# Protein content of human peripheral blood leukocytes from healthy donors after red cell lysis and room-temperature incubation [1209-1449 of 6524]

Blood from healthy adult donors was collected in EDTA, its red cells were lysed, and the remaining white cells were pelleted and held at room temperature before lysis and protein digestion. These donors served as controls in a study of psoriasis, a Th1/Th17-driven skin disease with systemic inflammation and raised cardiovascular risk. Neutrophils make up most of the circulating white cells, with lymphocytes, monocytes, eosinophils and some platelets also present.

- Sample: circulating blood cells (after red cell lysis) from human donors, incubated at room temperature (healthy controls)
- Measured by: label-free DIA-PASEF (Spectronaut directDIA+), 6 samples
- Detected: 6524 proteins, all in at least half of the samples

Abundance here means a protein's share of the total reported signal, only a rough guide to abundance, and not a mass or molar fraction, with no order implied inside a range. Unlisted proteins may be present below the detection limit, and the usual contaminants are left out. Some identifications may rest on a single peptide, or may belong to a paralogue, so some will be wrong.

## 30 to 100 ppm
Alanine--tRNA ligase, cytoplasmic (AARS1); Abl interactor 1 (ABI1); Arf-GAP with coiled-coil, ANK repeat and PH domain-containing protein 2 (ACAP2); Long-chain-fatty-acid--CoA ligase 4 (ACSL4); Actin-like protein 6A (ACTL6A); Adenosine deaminase 2 (ADA2); Double-stranded RNA-specific adenosine deaminase (ADAR); Adhesion G protein-coupled receptor E3 (ADGRE3); Adenosine kinase (ADK); Apoptosis-inducing factor 1, mitochondrial (AIFM1); AH receptor-interacting protein (AIP); Aldehyde dehydrogenase 1A1 (ALDH1A1); AP-1 complex subunit gamma-like 2 (AP1G2); AP complex subunit sigma (AP1S2); AP-2 complex subunit alpha-2 (AP2A2); AP-3 complex subunit delta (AP3D1); Serum amyloid P-component (APCS); Apoptosis inhibitor 5 (API5); ADP-ribosylation factor 6 (ARF6).
Rho GTPase-activating protein 15 (ARHGAP15); Beta-arrestin-1 (ARRB1); Arylsulfatase B (ARSB); Ubiquitin-like modifier-activating enzyme ATG7 (ATG7); ATP synthase F(0) complex subunit k, mitochondrial (ATP5MK); ATP synthase peripheral stalk subunit b, mitochondrial (ATP5PB); V-type proton ATPase 16 kDa proteolipid subunit c (ATP6V0C); Large proline-rich protein BAG6 (BAG6); BH3-interacting domain death agonist (BID); BolA-like protein 2 (BOLA2); 3'(2'),5'-bisphosphate nucleotidase 1 (BPNT1); Protein BRICK1 (BRK1); Calumenin (CALU); Calpain-2 catalytic subunit (CAPN2); Caspase recruitment domain-containing protein 16 (CARD16); Cysteine--tRNA ligase, cytoplasmic (CARS1); CD59 glycoprotein (CD59); Centromere protein C (CENPC); Centromere protein X (CENPX).
Putative inactive carboxylesterase 4 (CES1P1); Calcineurin B homologous protein 1 (CHP1); Cytoskeleton-associated protein 4 (CKAP4); UMP-CMP kinase (CMPK1); Cardiomyopathy-associated protein 5 (CMYA5); Coatomer subunit epsilon (COPE); Cyclic AMP-responsive element-binding protein 1 (CREB1); Crk-like protein (CRKL); Dipeptidyl peptidase 1 (CTSC); Cullin-3 (CUL3); Cytochrome c1, heme protein, mitochondrial (CYC1); m7GpppX diphosphatase (DCPS); Dynactin subunit 1 (DCTN1); Diacylglycerol kinase alpha (DGKA); DnaJ homolog subfamily C member 13 (DNAJC13); Dynamin-3 (DNM3); Aspartyl aminopeptidase (DNPEP); Dedicator of cytokinesis protein 11 (DOCK11); Early endosome antigen 1 (EEA1).
116 kDa U5 small nuclear ribonucleoprotein component (EFTUD2); Eukaryotic translation initiation factor 2 subunit 2 (EIF2S2); Eukaryotic translation initiation factor 2 subunit 3 (EIF2S3); Eukaryotic translation initiation factor 3 subunit A (EIF3A); Eukaryotic translation initiation factor 3 subunit E (EIF3E); Eukaryotic translation initiation factor 3 subunit F (EIF3F); Eukaryotic translation initiation factor 3 subunit J (EIF3J); Eukaryotic translation initiation factor 4B (EIF4B); Eukaryotic translation initiation factor 5 (EIF5); Eukaryotic translation initiation factor 5A-1 (EIF5A); Emerin (EMD); Echinoderm microtubule-associated protein-like 4 (EML4); Ephrin type-B receptor 2 (EPHB2/EPHA7); Bifunctional glutamate/proline--tRNA ligase (EPRS1); Endoplasmic reticulum aminopeptidase 1 (ERAP1); Erlin-1 (ERLIN1); Erlin-2 (ERLIN2); Endoplasmic reticulum resident protein 44 (ERP44); Ena/VASP-like protein (EVL).
Tyrosine-protein kinase Fes/Fps (FES); FYVE, RhoGEF and PH domain-containing protein 3 (FGD3); Peptidyl-prolyl cis-trans isomerase FKBP5 (FKBP5); Galactokinase (GALK1); H/ACA ribonucleoprotein complex subunit 1 (GAR1); Glycine--tRNA ligase (GARS1); Lysosomal acid glucosylceramidase (GBA1); Glutamate--cysteine ligase regulatory subunit (GCLM); ARF GTPase-activating protein GIT1 (GIT1); Mannose-1-phosphate guanylyltransferase catalytic subunit beta (GMPPB); G protein subunit beta 3 (GNB3); Guanine nucleotide-binding protein subunit beta-4 (GNB4); Guanine nucleotide-binding protein G(I)/G(S)/G(O) subunit gamma-5 (GNG5); Platelet glycoprotein IX (GP9); COP9 signalosome complex subunit 1 (GPS1); Hydroxyacyl-coenzyme A dehydrogenase, mitochondrial (HADH); HLA class I histocompatibility antigen, A alpha chain (HLA-A); Heterogeneous nuclear ribonucleoprotein A/B (HNRNPAB); Hippocalcin-like protein 1 (HPCAL1).
GTPase HRas (HRAS); 3-hydroxyacyl-CoA dehydrogenase type-2 (HSD17B10); Insulin-degrading enzyme (IDE); Isocitrate dehydrogenase [NAD] subunit alpha, mitochondrial (IDH3A); Immediate early response 3-interacting protein 1 (IER3IP1); Immunoglobulin lambda constant 6 (IGLC6/IGLC2/IGLC3); Inositol monophosphatase 2 (IMPA2); Integrin alpha-6 (ITGA6); Integrin alpha-X (ITGAX); Intersectin-2 (ITSN2); KRAS proto-oncogene, GTPase (KRAS); Ragulator complex protein LAMTOR3 (LAMTOR3); Galectin-related protein (LGALSL); Phospholysine phosphohistidine inorganic pyrophosphate phosphatase (LHPP); Leukocyte immunoglobulin like receptor B2 (LILRB2); U6 snRNA-associated Sm-like protein LSm4 (LSM4); U6 snRNA-associated Sm-like protein LSm6 (LSM6); Leukotriene B4 receptor 1 (LTB4R); Leukotriene C4 synthase (LTC4S).
Latexin (LXN); Acyl-protein thioesterase 2 (LYPLA2); Microtubule-associated protein 1S (MAP1S); MAP kinase-activated protein kinase 3 (MAPKAPK3); Matrin-3 (MATR3); Mast cell-expressed membrane protein 1 (MCEMP1); Calcium uniporter protein, mitochondrial (MCU); Neprilysin (MME); Mannose-P-dolichol utilization defect 1 protein (MPDU1); ATP synthase F(0) complex subunit a (MT-ATP6); Metastasis-associated protein MTA2 (MTA2); Phosphatidylinositol-3,5-bisphosphate 3-phosphatase MTMR3 (MTMR3); N-alpha-acetyltransferase 15, NatA auxiliary subunit (NAA15); Nascent polypeptide-associated complex subunit alpha, muscle-specific form (NACA); Nucleosome assembly protein 1 like 1 (NAP1L1); Asparagine--tRNA ligase, cytoplasmic (NARS1); NADH dehydrogenase [ubiquinone] 1 beta subcomplex subunit 3 (NDUFB3); NADH dehydrogenase [ubiquinone] 1 subunit C2 (NDUFC2); NADH dehydrogenase [ubiquinone] flavoprotein 2, mitochondrial (NDUFV2).
Magnesium-dependent phosphatase 1 (NEDD8-MDP1); Serine/threonine-protein kinase Nek9 (NEK9); Nuclear factor NF-kappa-B p105 subunit (NFKB1); Protein NipSnap homolog 3A (NIPSNAP3A); 5'-nucleotidase (NT5E); Nucleobindin-1 (NUCB1); Nuclear pore complex protein Nup93 (NUP93); Polyadenylate-binding protein 2 (PABPN1); Proliferating cell nuclear antigen (PCNA); Programmed cell death protein 6 (PDCD6); PDZ and LIM domain protein 5 (PDLIM5); Peroxisomal membrane protein 11B (PEX11B); Phosphoribosylformylglycinamidine synthase (PFAS); ATP-dependent 6-phosphofructokinase, platelet type (PFKP); 5-phosphohydroxy-L-lysine phospho-lyase (PHYKPL); Phosphatidylinositol 3-kinase regulatory subunit alpha (PIK3R1); Phosphatidylinositol-5-phosphate 4-kinase type 2 beta (PIP4K2B); Phosphatidylinositol transfer protein alpha isoform (PITPNA); Pyridoxal phosphate homeostasis protein (PLPBP).
Plastin-1 (PLS1); Phospholipid scramblase 1 (PLSCR1); Protein PML (PML); Inorganic pyrophosphatase 2, mitochondrial (PPA2); Serine/threonine-protein phosphatase 2A 55 kDa regulatory subunit B alpha isoform (PPP2R2A); Serine/threonine-protein phosphatase 2A 56 kDa regulatory subunit alpha isoform (PPP2R5A); Serine/threonine-protein phosphatase 6 regulatory subunit 1 (PPP6R1); Serine/threonine-protein phosphatase 6 regulatory subunit 3 (PPP6R3); Pre-mRNA-processing factor 40 homolog A (PRPF40A); Ribose-phosphate pyrophosphokinase 2 (PRPS2); Proteasome subunit beta type-3 (PSMB3); 26S proteasome regulatory subunit 4 (PSMC1); 26S proteasome regulatory subunit 10B (PSMC6); 26S proteasome non-ATPase regulatory subunit 1 (PSMD1); 26S proteasome non-ATPase regulatory subunit 5 (PSMD5); Proteasome inhibitor PI31 subunit (PSMF1); Tyrosine-protein phosphatase non-receptor type 12 (PTPN12); Tyrosine-protein phosphatase non-receptor type 7 (PTPN7); Putative peptidyl-tRNA hydrolase PTRHD1 (PTRHD1).
Transcriptional activator protein Pur-alpha (PURA); Glutamine--tRNA ligase (QARS1); Dihydropteridine reductase (QDPR); Ras-related protein Rab-24 (RAB24); Ras-related protein Rab-33A (RAB33A); Ras-related protein Rab-43 (RAB43); Ras-related protein Rab-8B (RAB8B); Ras-related C3 botulinum toxin substrate 1 (RAC1); RNA-binding protein Raly (RALY); RNA-binding protein 39 (RBM39); Regulator of G-protein signaling 19 (RGS19); RNA-binding protein RO60 (RO60); Large ribosomal subunit protein uL13 (RPL13A); Large ribosomal subunit protein uL22 (RPL17); Large ribosomal subunit protein eL24 (RPL24); Large ribosomal subunit protein uL24 (RPL26); Large ribosomal subunit protein eL27 (RPL27); Small ribosomal subunit protein uS17 (RPS11); Protein S100-A12 (S100A12).
Scaffold attachment factor B1 (SAFB); SAP domain-containing ribonucleoprotein (SARNP); Vesicle-trafficking protein SEC22b (SEC22B); Protein transport protein Sec23A (SEC23A); Protein transport protein Sec23B (SEC23B); Protein transport protein Sec24C (SEC24C); Selenide, water dikinase 1 (SEPHS1); Sideroflexin-1 (SFXN1); Sialic acid-binding Ig-like lectin 14 (SIGLEC14); Signal-induced proliferation-associated protein 1 (SIPA1); Monocarboxylate transporter 4 (SLC16A3); ADP/ATP translocase 1 (SLC25A4); Anion exchange protein 2 (SLC4A2); SWI/SNF complex subunit SMARCC2 (SMARCC2); Structural maintenance of chromosomes protein 3 (SMC3); U1 small nuclear ribonucleoprotein A (SNRPA); U2 small nuclear ribonucleoprotein B'' (SNRPB2); Sorting nexin-5 (SNX5); Starch-binding domain-containing protein 1 (STBD1).
Stimulator of interferon genes protein (STING1); Dolichyl-diphosphooligosaccharide--protein glycosyltransferase subunit STT3B (STT3B); Succinate--CoA ligase [GDP-forming] subunit beta, mitochondrial (SUCLG2); Protein SGT1 homolog (SUGT1); Small ubiquitin-related modifier 1 (SUMO1); Nesprin-1 (SYNE1); Antigen peptide transporter 1 (TAP1); Tapasin (TAPBP); V-type proton ATPase 116 kDa subunit a 3 (TCIRG1); Triokinase/FMN cyclase (TKFC); Transmembrane protein 43 (TMEM43); Transportin-1 (TNPO1); Trafficking protein particle complex subunit 3 (TRAPPC3); Trem-like transcript 1 protein (TREML1); Tubulin gamma-1 chain (TUBG1); Thioredoxin-like protein 1 (TXNL1); Ubiquitin-like modifier-activating enzyme 5 (UBA5); Ubiquitin-conjugating enzyme E2 D1 (UBE2D1/UBE2D4); Ubiquitin-like domain-containing CTD phosphatase 1 (UBLCP1).
E3 ubiquitin-protein ligase UBR4 (UBR4); Ubiquitin carboxyl-terminal hydrolase isozyme L3 (UCHL3); Cytochrome b-c1 complex subunit 7 (UQCRB); Cytochrome b-c1 complex subunit 2, mitochondrial (UQCRC2); Ubiquitin carboxyl-terminal hydrolase 15 (USP15); Ubiquitin carboxyl-terminal hydrolase 7 (USP7); ubiquitinyl hydrolase 1 (USP9X); Vesicle-associated membrane protein 7 (VAMP7); Vacuolar protein sorting-associated protein VTA1 homolog (VTA1); Exportin-4 (XPO4); Zinc finger CCCH-type antiviral protein 1 (ZC3HAV1); GATA-type zinc finger protein 1 (ZGLP1); BUB3-interacting and GLEBS motif-containing protein ZNF207 (ZNF207).